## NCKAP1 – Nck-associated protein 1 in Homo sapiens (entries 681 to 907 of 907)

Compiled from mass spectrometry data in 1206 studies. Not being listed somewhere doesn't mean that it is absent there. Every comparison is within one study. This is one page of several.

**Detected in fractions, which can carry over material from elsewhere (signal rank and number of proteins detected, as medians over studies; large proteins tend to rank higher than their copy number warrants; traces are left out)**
  LAPC-4 cells, extracellular vesicles: no. 240 of 5600 (1 study)
  fibroblasts, organelles: no. 270 of 6700 (1 study)
  PANC-1 cells, extracellular vesicles: no. 170 of 2500 (1 study)
  frontal cortex, high-speed pellet: no. 120 of 1100 (1 study)
  HIPEC cells, extracellular vesicles: no. 180 of 2200 (1 study)
  angular gyrus, Sarkosyl-soluble fraction: no. 240 of 4000 (1 study)
  brain microvascular endothelial cells, extracellular vesicles (Homo sapiens with Escherichia coli): no. 140 of 1200 (1 study)
  PNT2 cells, membranes: no. 220 of 3000 (1 study)
  metastatic melanoma tissue, extracellular vesicles: no. 320 of 6000 (1 study)
  angular gyrus, sarkosyl-insoluble fraction: no. 360 of 7500 (1 study)
  white matter, extracellular vesicles: no. 250 of 3500 (1 study)
  platelets, extracellular vesicles: no. 130 of 810 (1 study)
  Huh7 cells, cytoplasm: no. 360 of 5700 (1 study)
  HIPEC cells, extracellular vesicles (Homo sapiens with Human betaherpesvirus 5): no. 230 of 2300 (1 study)
  PC-3 cells, extracellular vesicles: no. 160 of 1000 (1 study)
  cerebrospinal fluid, extracellular vesicles: no. 110 of 470 (1 study)
  SK-BR-3 cells, membranes: no. 260 of 2500 (1 study)
  DiFi cells, extracellular nanoparticles: no. 200 of 1300 (1 study)
  brain white matter, myelin: no. 390 of 4600 (1 study)
  bronchial epithelial cells, mucus: no. 380 of 4000 (1 study)
  nasal epithelial cells, mucus: no. 390 of 4000 (1 study)
  brain microvessels, microvessels: no. 260 of 1600 (1 study)
  iPSC-derived cortical neurons, insoluble fraction: no. 380 of 3200 (1 study)
  breast fibroblasts, extracellular vesicles: no. 290 of 1900 (1 study)
  MCF-7 cells, extracellular vesicles: no. 320 of 2100 (3 studies, 200 to 740)
  brain, extracellular vesicles: no. 340 of 2400 (2 studies, 250 to 430)
  BxPC-3 cells, extracellular vesicles (Homo sapiens with Rattus norvegicus): no. 210 of 960 (1 study)
  trophectoderm stem cells, extracellular vesicles: no. 340 of 2300 (1 study)
  MDA-MB-231 cells, sheddome supernatant: no. 320 of 2100 (1 study)
  RT4 cells, amyloid fraction: no. 260 of 1300 (1 study)
  Expi293F cells, extracellular vesicles: no. 390 of 2900 (1 study)
  MCF10A cells, extracellular vesicles: no. 300 of 1500 (2 studies, 160 to 440)
  retinal pigment epithelium, mitochondria-enriched fraction: no. 540 of 4100 (1 study)
  brain microvascular endothelial cells, extracellular vesicles: no. 400 of 2200 (2 studies, 170 to 640)
  RPE1 cells, chromatin: no. 580 of 4600 (1 study)
  frontal cortex, aggregate-depleted supernatant: no. 350 of 1500 (1 study)
  HCT116 cells, membranes: no. 580 of 3800 (1 study)
  MCF7 cells, membrane and organelle fraction: no. 400 of 1800 (1 study)
  Huh7 cells, nucleus: no. 630 of 4200 (1 study)
  HBEC34-KT cells, culture medium: no. 690 of 5000 (1 study)
  iPSC-derived astrocytes, extracellular vesicles: no. 590 of 3600 (1 study)
  Caco-2 cells, membranes: no. 520 of 2600 (1 study)
  amniotic fluid, extracellular vesicles: no. 650 of 4100 (2 studies, 460 to 840)
  A549 cells, early endosomes (Homo sapiens with Influenza A virus): no. 910 of 7400 (1 study)
  HCT116 cells, nucleus: no. 740 of 4700 (1 study)
  KM12L4a cells, culture medium: no. 580 of 2700 (1 study)
  HEK293T cells, extracellular vesicles: no. 520 of 2100 (3 studies, 500 to 540)
  lung cancer cell lines, culture medium: no. 740 of 4100 (1 study)
  pancreatic cancer cell lines, culture medium: no. 740 of 4100 (1 study)
  fibroblasts, cytosol: no. 900 of 6100 (1 study)
  rhabdomyosarcoma cells, membranes: no. 780 of 4500 (1 study)
  fibroblasts, cytosol (Homo sapiens with Murine respirovirus): no. 930 of 5900 (1 study)
  cancer-associated fibroblasts, culture medium: no. 780 of 4100 (1 study)
  virions (Human betaherpesvirus 5 with Homo sapiens): no. 640 of 2800 (1 study)
  BEAS-2B cells, nucleus: no. 740 of 3600 (1 study)
  colorectal cancer cell lines, culture medium: no. 790 of 4100 (1 study)
  iPSC-derived astrocytes, extracellular vesicles (Homo sapiens with JC polyomavirus): no. 740 of 3600 (1 study)
  MDA-MB-231 cells, extracellular vesicles: no. 550 of 1900 (1 study)
  vascular smooth muscle cells, extracellular vesicles: no. 810 of 3900 (1 study)
  SH-SY5Y cells, mitochondria: no. 710 of 3000 (1 study)
  HEK293 cells, soluble fraction: no. 860 of 4300 (1 study)
  PC-3 cells, membranes: no. 890 of 4600 (1 study)
  fibroblasts, nucleus: no. 1100 of 6600 (1 study)
  IMR-90 cells, insoluble fraction: no. 1100 of 7300 (1 study)
  fetal cortex cerebroids, soluble ECM fraction: no. 710 of 2800 (1 study)
  fibroblasts, nucleus (Homo sapiens with Murine respirovirus): no. 1100 of 6600 (1 study)
  NBL-S cells, plasma membrane: no. 940 of 4800 (1 study)
  MRC-5 cells, membranes: no. 720 of 2800 (1 study)
  ascites, extracellular vesicles: no. 740 of 2900 (1 study)
  appendix, lysosome-enriched fraction: no. 640 of 2100 (1 study)
  iPSC-derived motor neurons, synaptosomes: no. 800 of 3300 (1 study)
  MDA-MB-468 cells, culture medium: no. 680 of 2400 (1 study)
  fetal cortex cerebroids, cellular CHAPS-soluble fraction: no. 730 of 2700 (1 study)
  myoblasts, membranes: no. 810 of 3000 (1 study)
  liver, microsomes: no. 940 of 3800 (1 study)
  glioblastoma cells, mitochondria-associated membranes: no. 1300 of 7500 (1 study)
  HEK293 cells, mitochondria: no. 990 of 4200 (3 studies, 630 to 2100)
  T128 cells, cell surface: no. 820 of 2800 (1 study)
  MDA-MB-231 cells, cytosol: no. 1000 of 4200 (1 study)
  NLF cells, plasma membrane: no. 1100 of 4300 (1 study)
  HEK293F cells, cytoplasm: no. 1300 of 5700 (1 study)
  iPSC-derived cardiac fibroblast matrix, decellularized extracellular matrix: no. 1300 of 5700 (1 study)
  kidney organoids, cellular fraction: no. 1100 of 4100 (1 study)
  foreskin fibroblasts, cytoplasm: no. 1300 of 5900 (1 study)
  A549 cells, late endosomes (Homo sapiens with Influenza A virus): no. 1500 of 7200 (1 study)
  neuroblastoma xenograft, plasma membrane: no. 1300 of 4400 (1 study)
  K562 cells, NP-40-soluble fraction: no. 1400 of 5400 (1 study)
  engineered vascular tissue, ECM-enriched extract (guanidine): no. 1800 of 7800 (1 study)
  NB-EBC1 cells, plasma membrane: no. 1400 of 5000 (1 study)
  IMR-90 cells, soluble fraction: no. 1700 of 7100 (1 study)
  NGP cells, plasma membrane: no. 1500 of 5500 (1 study)
  engineered vascular tissue, soluble extract: no. 2000 of 8100 (1 study)

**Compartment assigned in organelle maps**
  cytoplasm (UniProt gives cell membrane and cell projection): MRC-5 cells, fibroblasts
  cytosol, including cytoskeleton (UniProt gives cell membrane and cell projection): HCC827 cells, NCI-H322 cells, U251 cells

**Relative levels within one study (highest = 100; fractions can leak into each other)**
  thyroid cancer cells 100, pleura cancer cell lines 83, central nervous system cancer cell lines 69, kidney cancer cell lines 67, down to haematopoietic and lymphoid cancer cell lines 16
  HBMEC/ciB cells plasma membrane 100, hCMEC/D3 cells plasma membrane 77, HBMEC/ciB cells crude membranes 70, hCMEC/D3 cells crude membranes 48
  SET-2 cells 100, HEL92.1.7 cells 70, UT-7 cells 24, HL-60 cells 13, down to THP-1 cells 3
  CCRF-CEM cells 100, HAL-01 cells 89, PEER cells 78, REH cells 72, down to MHH-CALL-3 cells 7
  TT cells 100, COR-L24 cells 89, SU.86.86 cells 69, KYSE-270 cells 44
  foreskin fibroblasts 100, 2102Ep cells 38, embryonic stem cells 12
  fractions of trophectoderm stem cells: extracellular vesicles 100, whole 23, nanovesicles 15
  CAL-33 cells 100, SK-N-AS cells 78, HEK293T cells 48, Jurkat cells 7
  HLF cells 100, HLE cells 90, SNU-387 cells 90, PLC/PRF/5 cells 86, down to Hep3B cells 49
  BLM cells 100, SK-MEL-2 cells 91, MCF7 cells 80, LPS141 cells 79, down to K562 cells 41
  AsPC-1 cells 100, HPAC cells 88, Panc 10.05 cells 88, MIA PaCa-2 cells 75, down to SW1990 cells 51
  GAMG cells 100, HEK293 cells 96, U2OS cells 96, MCF7 cells 79, down to Jurkat cells 13
  HLF cells 100, HLE cells 90, SNU-387 cells 89, PLC/PRF/5 cells 86, down to PH5CH-LTm cells 43
  SK-OV-3 cells 100, KURAMOCHI cells 82, CaOV3 cells 81, IGROV1 cells 67, down to NIH:OVCAR-3 cells 43
  fractions of DiFi cells: extracellular vesicles 100
  MOLM-16 cells 100, K562 cells 86, NOMO-1 cells 47

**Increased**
  PeS-9 (4 µM, 48 h) vs DMSO vehicle, in human 22Rv1 prostate cancer cells: 1.7x (n=3)
  BT-549 triple-negative breast cancer cells vs non-tumorigenic MCF-10A cells, in human BT-549 breast cancer cells vs human MCF-10A breast epithelial cells: 1.9x (n=9)
  day 43 vs day 0 of differentiation, in human cerebral organoids derived from stem cells: 1.4x (n=4)
  day 70 vs day 0 of differentiation, in human cerebral organoids derived from stem cells: 1.9x (n=4)
  day 120 vs day 0 of differentiation, in human cerebral organoids derived from stem cells: 2.1x (n=4)
  cortical organoids (IDMA medium) vs undifferentiated iPSCs, in 10-week cortical organoids differentiated from human induced pluripotent stem cells vs human induced pluripotent stem cells (UCLiOO017-A-1 line): 6.2x (n=3)
  cortical organoids (BrainPhys medium) vs undifferentiated iPSCs, in 10-week cortical organoids differentiated from human induced pluripotent stem cells vs human induced pluripotent stem cells (UCLiOO017-A-1 line): 3.5x (n=3)
  90 days of differentiation vs undifferentiated stem cells, in human neocortex-derived neuroepithelial stem cell cultures: 1.7x (n=3)
  120 days of differentiation vs undifferentiated stem cells, in human neocortex-derived neuroepithelial stem cell cultures: 1.7x (n=2)
  TSPAN2 overexpression vs CD63 overexpression, in extracellular vesicles from human HEK-293T cells: 1.8x (n=3)
  MG132 vs DMSO in cysteine-free medium, in human HEK293T cells: 1.8x (n=4)
  HNF4A DNA-binding domain deletion vs wild type, at day 9, in hepatic progenitor cells (day 9 of differentiation) derived from human embryonic stem cells: 2.5x (n=4)
  Ngn2-induced neurons (18 days) vs hiPSCs, in human hiPSC-derived Ngn2-induced neurons vs human hiPSCs: 2.8x (n=2)
  day 4 vs day 0 of neuronal differentiation, in H9 human embryonic stem cells differentiating into induced neurons by NGN2 induction: 1.4x (n=2)
  day 6 vs day 0 of neuronal differentiation, in H9 human embryonic stem cells differentiating into induced neurons by NGN2 induction: 1.5x (n=2)
  day 12 vs day 0 of neuronal differentiation, in H9 human embryonic stem cells differentiating into induced neurons by NGN2 induction: 1.4x (n=2)
  day 40 neurons vs undifferentiated iPSCs, in human iPSC-derived NGN2-induced glial-free excitatory neurons (igNeurons) differentiated from iPSCs: 2.3x (n=3)
  day 60 vs day 5 of maturation, cTnC D65A mutant, in human iPSC-derived cardiomyocytes: 2.1x (n=3)
  day 17 of differentiation vs day 0, in human induced pluripotent stem cells differentiated into keratinocytes in culture: 1.7x (n=5)
  day 10 of neuronal differentiation vs undifferentiated iPSCs, in human KOLF2.1J iPSCs differentiated into neurons in culture: 1.8x (n=5)
  day 14 of neuronal differentiation vs undifferentiated iPSCs, in human KOLF2.1J iPSCs differentiated into neurons in culture: 2.2x (n=5)
  day 21 of neuronal differentiation vs undifferentiated iPSCs, in human KOLF2.1J iPSCs differentiated into neurons in culture: 2.5x (n=5)
  day 28 of neuronal differentiation vs undifferentiated iPSCs, in human KOLF2.1J iPSCs differentiated into neurons in culture: 2.4x (n=5)
  MYLIP knockdown vs non-targeting control, in lysosomes isolated by Lyso-IP from human K562 CRISPRi cells (total lysosomal extract): 1.3x (n=3)
  lymphocyte-rich hepatocellular carcinoma vs adjacent normal tissue, in formalin-fixed paraffin-embedded liver tissue from patients with hepatocellular carcinoma: 2.4x (n=13)
  10 nM R1881 vs ethanol vehicle, in human LNCaP cells grown in charcoal-stripped serum medium: 1.5x (n=3)
  day 15 of differentiation vs day 0, wild type, in human LUHMES cells differentiated towards neurons in culture: 1.9x (n=3)
  fibrotic uninvolved airways vs non-fibrotic control airways, in airway cells laser-microdissected from human lung tissue sections: quantified only in Fibrotic uninvolved (n=6)
  ruxolitinib vs untreated, both in hypoxia (1% O2), in mitochondria isolated from human MCF-7 cells: 1.6x
  palbociclib (7 days) vs DMSO, in serum-containing medium, in human MDA-MB-231 breast cancer cells: 1.4x (n=2)
  MDA-MB-231 triple-negative breast cancer cells vs non-tumorigenic MCF-10A cells, in human MDA-MB-231 breast cancer cells vs human MCF-10A breast epithelial cells: 2.6x (n=9)
  day 21 neural stem cells vs day 0 iPSCs, in 3D neural stem cell spheroids derived from human SBAD2 iPSCs by neural induction vs human SBAD2 induced pluripotent stem cells: 1.6x (n=5)
  day 59 duct-like organoids vs day 13 pancreatic progenitors, in pancreatic cells differentiated in vitro from human embryonic stem cell line HUES8: 1.5x (n=3)
  STAU1 knockdown vs control, in human RD embryonal rhabdomyosarcoma cells: 1.7x (n=3)
  day 8 vs day 0 of neuronal induction, 2D culture, in human ReNcell neural stem cells differentiated into neurons: 1.4x (n=2)
  day 18 vs day 0 of neuronal induction, 2D culture, in human ReNcell neural stem cells differentiated into neurons: 1.5x (n=2)
  day 8 vs day 0 of neuronal induction, 3D culture, in human ReNcell neural stem cells differentiated into neurons: 1.4x (n=2)
  day 18 vs day 0 of neuronal induction, 3D culture, in human ReNcell neural stem cells differentiated into neurons: 1.5x (n=2)

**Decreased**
  Alzheimer's disease vs age-matched controls, in angular gyrus of human brain, sarkosyl-insoluble fraction: 1.5x (n=44)
  SARS-CoV-2 infection vs mock, in primary human brain astrocytes cultured from healthy cortical tissue: 1.5x (n=3)
  HIV-1 and SARS-CoV-2 co-infection vs mock, in primary human brain astrocytes cultured from healthy cortical tissue: 1.5x (n=3)
  7 days storage vs immediate processing, citrate tube, in large extracellular vesicles isolated from blood plasma of healthy adults: 5.6x (n=3)
  TNT10 nanotube surface vs untreated titanium scaffold, in human bone marrow mesenchymal stem cells (hBMSCs) cultured on porous Ti-6Al-4V scaffolds for 24 h: 3.2x (n=3)
  rosiglitazone vs solvent control, in adipocytes differentiated in culture from stromal vascular fraction cells of human subcutaneous adipose tissue: 1.6x (n=7)
  3D bioreactor vs 2D plate culture, exomeres, in conditioned medium of human DiFi colorectal cancer cells: 13x (n=3)
  polychromatophilic stage vs late basophilic stage, in FACS-sorted erythroid cells from in vitro differentiation of human CD34+ hematopoietic stem and progenitor cells: 2.1x (n=4)
  LYN knockout vs wild type, in secreted proteins in serum-free conditioned medium of human HS-5 bone marrow stromal cells: quantified only in LYN WT (n=3)
  50 µM mitragynine (24 h) vs DMSO vehicle, in human HT-29 colorectal adenocarcinoma cells: 1.6x (n=5)
  iPSC 201B7 vs parental dermal fibroblasts, in human induced pluripotent stem cells 201B7 vs human dermal fibroblasts HDF1388 in culture: 1.9x (n=3)
  JC polyomavirus infection (day 14) vs mock infection, in small extracellular vesicles from the supernatant of human iPSC-derived astrocytes: 1.5x (n=4)
  JC polyomavirus infection (day 21) vs mock infection, in small extracellular vesicles from the supernatant of human iPSC-derived astrocytes: 1.7x (n=4)
  day 7 of differentiation vs day 0 iPSCs, in human Ff-I01 iPSCs differentiated into hepatocyte-like cells in 2D culture: 1.7x (n=3)
  chronic BRAF-inhibitor resistant vs parental, both DMSO-treated, in human K029A melanoma cells: 1.5x (n=3)
  LNCaP prostate cancer cells vs benign RWPE-1 cells, both in MEM, in human LNCaP prostate cancer cells vs human RWPE-1 benign prostate epithelial cells: 2.2x (n=3)
  formalin-fixed paraffin-embedded vs fresh frozen preservation, in WHO grade I meningioma tumour tissue from patients: 2x (n=8)
  CTCF degradation by IAA (48 h) vs untreated, in human SEM B-cell acute lymphoblastic leukemia cells carrying an auxin-inducible degron on CTCF: 1.4x (n=3)
  ST8Sia2 siRNA silencing vs transfection reagent alone, both infected with T. cruzi, in human SH-SY5Y neuroblastoma cells infected with Trypanosoma cruzi: quantified only in control (n=3)
  periprosthetic joint infection vs non-infectious arthroplasty failure, in sonicate fluid from arthroplasty components removed at revision surgery from people: 2.6x (n=24)
  oxaliplatin vs untreated, both with OGT knockdown, in human SW620 colorectal cancer cells: 5.2x (n=3)
  reconditioning with whole blood vs decellularized, in tissue-engineered human veins: 1.3x (n=15)

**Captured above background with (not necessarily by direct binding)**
  CD9-TurboID vs cytosolic TurboID, 30 min biotin, in streptavidin pull-downs of biotinylated proteins from CD9-knockout human A549 lung epithelial cells: quantified only in CD9 uninfected 30 min (n=3)
  CD9-TurboID vs cytosolic TurboID, 60 min biotin, in streptavidin pull-downs of biotinylated proteins from CD9-knockout human A549 lung epithelial cells: quantified only in CD9 uninfected 60 min (n=3)
  anti-SND1 pull-down vs IgG, SARS-CoV-2 infected cells, in co-immunoprecipitations from human A549-ACE2 cells: 2x (n=2)
  2E7 antibody pull-down vs control IgG pull-down, both with in situ crosslinking, in antibody pull-downs from live cultured human cells: quantified only in 2E7 crosslinked (n=2)
  45S rRNA FISH+ labeling vs control, in streptavidin pull-downs of biotinylated proteins from fixed human cultured cells: 4.6x (n=3)
  FLAG-TurboID-UPF1 vs FLAG-TurboID alone, in SMG7 knockout cells, in streptavidin pull-downs of biotinylated proteins from human Flp-In T-REx 293 cells expressing FLAG-TurboID constructs: quantified only in UPF1 SMG7 KO (n=3)
  BirA-ADAR1 p110 vs BirA-GFP, both poly(I:C) treated, in BioID proximity-labeling pull-downs from human Flp-In T-REx 293 cells: quantified only in p110 poly(I:C) (n=3)
  FLAG-ABI1 pull-down vs empty vector, in anti-FLAG pull-downs from human HCT116 cells: 5.1x (n=7)
  APEX-ABCC4 vs knockout cells without APEX construct, DMSO-treated, in streptavidin pull-downs of APEX-ABCC4 proximity labeling in ABCC4-knockout HEK293 cells: quantified only in ABCC4 DMSO (n=2)
  alkyne probe ABP816 pull-down vs DMSO, in streptavidin pull-downs of probe-labelled HEK293 cell lysate: quantified only in Probe ABP816 (n=3)
  GFP-TRIB2 pull-down vs GFP alone, in anti-GFP pull-downs from human HEK293T cells transiently expressing GFP-fusion proteins: 6x (n=3)
  APEX2-SEC13 vs APEX2 alone, in parental cells, in human 293T cells expressing APEX2 alone or APEX2-tagged ER exit site components: quantified only in PAR SEC13 (n=4)
  APEX2-SEC23B vs APEX2 alone, in parental cells, in human 293T cells expressing APEX2 alone or APEX2-tagged ER exit site components: quantified only in PAR SEC23B (n=4)
  APEX2-SEC13 vs APEX2 alone, in TECPR2 mutant cells, in human 293T cells expressing APEX2 alone or APEX2-tagged ER exit site components: quantified only in MUT SEC13 (n=4)
  APEX2-SEC23B vs APEX2 alone, in TECPR2 mutant cells, in human 293T cells expressing APEX2 alone or APEX2-tagged ER exit site components: quantified only in MUT SEC23B (n=4)
  FAM134C homodimer pull-down vs Venus fragments alone, in anti-GFP pull-downs from human HEK293T cells transiently expressing split-Venus fragments: 2.5x (n=3)
  SFB-FAM134B pull-down vs SFB-empty pull-down, both with non-targeting siRNA, in pull-downs of SFB-tagged proteins from human HEK293T cells: 2.6x (n=3)
  FLAG-GFP PPP2R1A pull-down vs FLAG-GFP alone, in FLAG-GFP tandem affinity purifications from human MCF10A cells: quantified only in MCF10A PPP2R1A (n=3)
  WSC tandem affinity purification vs control purification, in FLAG-PC tandem affinity purifications from human MCF10A cells expressing FLAG-GFP PPP2R1A: quantified only in WSC purification (n=2)
  APEX2-CCNF biotinylation with biotin-phenol vs without biotin-phenol, in streptavidin pull-downs from human SH-SY5Y cells stably expressing myc-APEX2-CCNF: 5.8x (n=3)
  probe PP-2 vs parent compound without probe, in biotin-neutravidin enrichments of photo-crosslinked, clicked proteins from human SJSA-1 osteosarcoma cells: quantified only in probe (n=4)
  GFP-FAM134B pull-down vs GFP alone, in anti-GFP pull-downs from human U2OS cells: 2.2x (n=3)
  surface-biotinylated capture vs control capture, normoxia, in streptavidin pull-downs from human U87MG glioma cells: 3.8x (n=3)
  endocytosed biotinylated capture vs control capture, normoxia, in streptavidin pull-downs from human U87MG glioma cells: 2.8x (n=3)

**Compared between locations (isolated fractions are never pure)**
  embryonal carcinoma cells vs foreskin fibroblasts, in Homo sapiens: 2.2x lower (n=3)
  late vs early endosomes, infected without amphotericin B, in Homo sapiens A549 cells: 1.8x lower (n=3)
  P1 subpopulation vs unfractionated bulk sEVs, in Homo sapiens cardiac progenitor cells extracellular vesicles: 1.8x higher (n=4)
  membrane/organelle fraction vs cytosol, resting cells, in Homo sapiens CD4+ T cells: 1.9x lower (n=3)
  nucleus vs cytoplasm in mock-infected cells, in Homo sapiens cultured cells: 8.4x lower (n=4)
  supermeres vs extracellular vesicle pellet, 2D culture, in conditioned medium of human DiFi colorectal cancer cells: 18x lower (n=3)
  exomeres vs extracellular vesicle pellet, 3D culture, in conditioned medium of human DiFi colorectal cancer cells: 12x lower (n=3)
  supermeres vs extracellular vesicle pellet, 3D culture, in conditioned medium of human DiFi colorectal cancer cells: quantified only in EV pellet 3D (n=3)
  heavy EVs vs small EVs, in conditioned medium of human DiFi colorectal cancer cells grown in a 3D hollow-fiber bioreactor: quantified only in Small EVs (n=4)
  non-vesicular fraction vs small EVs, in conditioned medium of human DiFi colorectal cancer cells grown in a 3D hollow-fiber bioreactor: quantified only in Small EVs (n=4)
  embryonic stem cells vs foreskin fibroblasts, in Homo sapiens: 7.9x lower (n=3)
  fibroblastic foci vs IPF alveoli, in laser-capture microdissected formalin-fixed lung tissue from humans: 1.8x higher (n=12)
  fibroblasts vs iPSCs, in Homo sapiens: 1.7x higher (n=3)
  foreskin fibroblasts vs HS980 embryonic stem cells, in Homo sapiens: 1.4x higher (n=3)
  nuclear vs cytoplasmic fraction, mock-infected, in Homo sapiens foreskin fibroblasts: 2.4x lower (n=3)
  hepatic stellate cells vs hepatocytes, in Homo sapiens: 2.3x higher (n=3)
  HUVECs vs iPSCs, in Homo sapiens: 1.9x higher (n=3)
  neurites vs somata, wild-type ZNF804A, in Homo sapiens iPSC-derived cortical neurons: 1.9x higher (n=5)
  30,000 g pellet vs 10,000 g pellet, in extracellular vesicles from conditioned medium of human Jurkat cells: 2.2x higher (n=3)
  100,000 g pellet vs 10,000 g pellet, in extracellular vesicles from conditioned medium of human Jurkat cells: 3.6x higher (n=3)
  KURAMOCHI vs OVSAHO cells, in Homo sapiens: 1.7x higher (n=6)
  KURAMOCHI vs NIHOVCAR3 cells, in Homo sapiens: 1.9x higher (n=6)
  liver sinusoidal endothelial cells vs hepatocytes, in Homo sapiens: 2.6x higher (n=3)
  RKO cells vs iPSCs, in Homo sapiens: 1.6x higher (n=3)
  small extracellular vesicles vs cell lysate, in human SW480 colorectal cancer cells: 63x higher (n=3)
  large extracellular vesicles vs cell lysate, in human SW480 colorectal cancer cells: 60x higher (n=3)
  small membrane-bound remnants vs cell lysate, in human SW480 colorectal cancer cells: 26x higher (n=3)
  small extracellular vesicles vs cell lysate, in human SW620 colorectal cancer cells: 130x higher (n=3)
  large extracellular vesicles vs cell lysate, in human SW620 colorectal cancer cells: 100x higher (n=3)
  small membrane-bound remnants vs cell lysate, in human SW620 colorectal cancer cells: 28x higher (n=3)
  extracellular vesicles vs whole cell lysate, in Homo sapiens trophectoderm stem cells: 4.6x higher (n=6)

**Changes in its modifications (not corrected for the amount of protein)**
  K1075 acetylation (Q9Y2A7): HDAC3 knockout with catalytically inactive HDAC3 vs wild type, in human HAP1 cells: 1.6x higher (n=3)
  K501 ubiquitylation (GlyGly on lysine) (Q9Y2A7): atrial fibrillation vs sinus rhythm, in left atrial appendage tissue of patients undergoing cardiac valve surgery: 2.8x higher (n=3)